# Carboxypeptidase N catalytic chain (CPN1), Homo sapiens [P15169]

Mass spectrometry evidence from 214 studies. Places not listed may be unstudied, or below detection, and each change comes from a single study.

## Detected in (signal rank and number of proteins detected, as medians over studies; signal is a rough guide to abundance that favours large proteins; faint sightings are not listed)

* drain fluid: no. 230 of 1500 (1 study)
* IVF culture medium: no. 60 of 88 (1 study)
* exhaled breath condensate: no. 110 of 270 (1 study)
* surgical drain fluid: no. 280 of 1700 (1 study)
* follicular fluid: no. 210 of 980 (1 study)
* blood serum: no. 140 of 360 (27 studies, middle half 130 to 170)
* exhaled breath condensate (Homo sapiens with Mycobacterium tuberculosis): no. 120 of 240 (1 study)
* synovial fluid: no. 150 of 400 (2 studies, 150 to 160)
* blood plasma: no. 140 of 350 (66 studies, middle half 120 to 170)
* cord blood plasma: no. 96 of 150 (1 study)
* blood plasma (Homo sapiens with Severe acute respiratory syndrome coronavirus 2): no. 160 of 290 (1 study)
* mural thrombus: no. 410 of 1700 (1 study)
* dermal interstitial fluid: no. 220 of 480 (1 study)
* blood: no. 520 of 2200 (2 studies, 270 to 770)
* carotid atherosclerotic plaque: no. 880 of 4400 (1 study)
* outer annulus fibrosus: no. 520 of 1500 (1 study)
* wound fluid: no. 390 of 750 (1 study)
* bile: no. 670 of 2000 (2 studies, 560 to 770)
* aortic valve: no. 950 of 3800 (1 study)
* gingival crevicular fluid (Homo sapiens with microbial community): no. 770 of 2500 (1 study)
* intervertebral disc: no. 590 of 1400 (1 study)
* vitreous humor: no. 410 of 640 (1 study)
* cerebrospinal fluid: no. 600 of 1100 (11 studies, middle half 500 to 850)
* gingival crevicular fluid: no. 590 of 880 (1 study)
* amniotic fluid: no. 830 of 1800 (1 study)
* carotid artery: no. 950 of 2200 (1 study)
* bronchoalveolar lavage fluid: no. 890 of 1800 (3 studies, 580 to 1200)
* breast: no. 2100 of 7300 (1 study)
* sonicate fluid: no. 1100 of 1900 (2 studies, 600 to 1600)
* skull: no. 1800 of 4200 (2 studies, 1000 to 2500)
* WI-38 cells: no. 1400 of 2500 (1 study)
* meninges: no. 1700 of 3100 (1 study)
* mitral valve: no. 1600 of 3000 (1 study)
* femoral artery: no. 1900 of 3600 (1 study)
* thrombus: no. 1500 of 2300 (1 study)
* pleura: no. 2400 of 5500 (1 study)
* lung: no. 3200 of 8800 (3 studies, 2600 to 5900)
* cardiac microtissues: no. 1800 of 2800 (1 study)
* lung tumor: no. 3000 of 6800 (2 studies, 2600 to 3300)
* skin: no. 2300 of 3400 (3 studies, 1800 to 3500)
* skull bone marrow: no. 2600 of 4300 (1 study)
* thoracic aorta: no. 3400 of 6800 (1 study)
* vertebra: no. 3200 of 5700 (1 study)
* right atrium: no. 3400 of 5200 (1 study)
* pancreatic stroma: no. 3500 of 5300 (1 study)
* ovarian tumor: no. 4300 of 7700 (2 studies, 4100 to 4500)
* NCI-H660 cells: no. 4800 of 9500 (1 study)
* myocardium: no. 4000 of 6000 (1 study)
* melanoma: no. 4600 of 7300 (1 study)
* liver metastasis: no. 4600 of 7000 (1 study)
* placenta barrier model: no. 4900 of 7000 (1 study)
* head and neck squamous cell carcinoma tumor: no. 5900 of 9200 (1 study)
* colorectal tumor: no. 6700 of 10000 (1 study)

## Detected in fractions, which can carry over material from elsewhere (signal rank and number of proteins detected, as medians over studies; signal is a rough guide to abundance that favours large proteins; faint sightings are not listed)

* blood serum, depleted of abundant proteins: no. 71 of 620 (11 studies, middle half 64 to 93)
* blood serum, pH 11 aqueous phase fraction: no. 38 of 180 (1 study)
* blood plasma, depleted of abundant proteins (Homo sapiens with Salmonella enterica): no. 70 of 350 (1 study)
* blood plasma, depleted of abundant proteins: no. 96 of 640 (26 studies, middle half 75 to 120)
* blood serum, extracellular vesicles: no. 110 of 580 (2 studies, 100 to 120)
* blood serum, extracellular vesicles (Homo sapiens with Mycobacterium tuberculosis): no. 100 of 390 (1 study)
* ascites, depleted of abundant proteins: no. 120 of 420 (1 study)
* blood plasma, extracellular vesicles: no. 250 of 1400 (4 studies, 59 to 500)
* MDA-MB-231 cells, extracellular vesicles: no. 450 of 2000 (1 study)
* primary NK cells, extracellular vesicles: no. 460 of 1700 (1 study)
* Caco-2 cells, culture medium: no. 590 of 2200 (1 study)
* Jurkat cells, extracellular vesicles: no. 910 of 3600 (1 study)

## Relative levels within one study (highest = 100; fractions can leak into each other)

* HCC2157 cells 100, HCC1599 cells 18, HCC1937 cells 14, MDA-MB-453 cells 13, down to MDA-MB-231 cells 10
* COG-LL-355h cells 100, Kasumi-10 cells 49, TALL-104 cells 36, TMD5 cells 36, down to MOLT-16 cells 4
* skull 100, vertebra 62, pelvis 44

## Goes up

* subarachnoid hemorrhage vs control, in cerebrospinal fluid from human patients: 2.7x (n=4)
* aneurysm tissue without thrombus vs control aorta, in infrarenal abdominal aorta tissue from human adults: 3x (n=5)
* pro-fibrotic conditions (no bFGF, higher seeding density) vs control (bFGF), in decellularized extracellular matrix deposited by iPSC-derived cardiac fibroblasts: 3.3x (n=3)
* day 9 of differentiation vs day 0 iPSCs, in human Ff-I01 iPSCs differentiated into hepatocyte-like cells in 2D culture: 8.6x (n=3)
* day 11 of differentiation vs day 0 iPSCs, in human Ff-I01 iPSCs differentiated into hepatocyte-like cells in 2D culture: 17x (n=3)
* day 13 of differentiation vs day 0 iPSCs, in human Ff-I01 iPSCs differentiated into hepatocyte-like cells in 2D culture: 12x (n=3)
* BCL2 inhibitor (72 h) vs DMSO, in human high-grade serous ovarian cancer cells: 3.2x (n=3)
* 2 days after wounding vs 1 day after wounding, in full-thickness skin biopsies from leg wounds of healthy older adults: 1.6x (n=14)
* 7 days after wounding vs 1 day after wounding, in full-thickness skin biopsies from leg wounds of healthy older adults: 1.5x (n=14)
* acidic pH 6.4 vs pH 7.4, both in hypoxia, in human SW1222 colorectal cancer cells: 2x (n=3)
* MVA infection (12 h) vs mock-infected (12 h), in PMA-differentiated human THP-1 macrophages: 3.7x (n=2)
* MVA infection with cytosine arabinoside (12 h) vs mock-infected (12 h), in PMA-differentiated human THP-1 macrophages: 3.4x (n=2)
* recipients 4 weeks after transplantation vs donors before transplantation, in urine of people in living kidney transplantation: 5.9x (n=23)
* reconditioning with whole blood vs decellularized, in tissue-engineered human veins: 3.7x (n=15)

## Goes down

* adrenocortical tumour vs normal adrenal tissue, in adrenal gland tissue from children: 1.5x (n=32)
* 7 days storage vs immediate processing, citrate tube, in large extracellular vesicles isolated from blood plasma of healthy adults: quantified only in Citrate 0 d (n=3)
* triple-negative breast tumor vs matched adjacent non-tumor tissue, in surgically resected breast tissue from patients with triple-negative breast cancer: 5.2x (n=9)
* HSV-1 infection 36 h vs 0 h, in human gingival fibroblasts cultured in vitro: 2x (n=3)
* HSV-1 infection 48 h vs 0 h, in human gingival fibroblasts cultured in vitro: 2x (n=3)
* HSV-1 infection 72 h vs 0 h, in human gingival fibroblasts cultured in vitro: 1.6x (n=3)
* Inflachromene (5 days) vs untreated, in proliferative early-passage human IMR90 lung fibroblasts: 5.8x (n=3)
* day 4 of differentiation vs day 0 iPSCs, in human Ff-I01 iPSCs differentiated into hepatocyte-like cells in 2D culture: 2.2x (n=2)
* day 7 of differentiation vs day 0 iPSCs, in human Ff-I01 iPSCs differentiated into hepatocyte-like cells in 2D culture: 2.5x (n=3)
* lung tumor vs normal tumor-adjacent tissue, in lung tissue of non-small cell lung cancer patients: 1.6x (n=25)
* palbociclib (7 days) vs DMSO, in serum-free culture medium of human MDA-MB-231 breast cancer cells: 2x (n=3)

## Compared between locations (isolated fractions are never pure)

* EV-rich SEC fraction vs bulk protein SEC fraction, in Homo sapiens ascites: 21x lower (n=12)
* extracellular vesicles vs neat plasma, in Homo sapiens blood plasma: 2.3x lower (n=2, technical repeats)
* skull vs pelvis, in Homo sapiens: 2.1x higher (n=15)
* skull vs vertebra, in Homo sapiens: 1.6x higher (n=15)
* synovial fluid vs blood plasma, in Homo sapiens: 1.5x lower (n=9)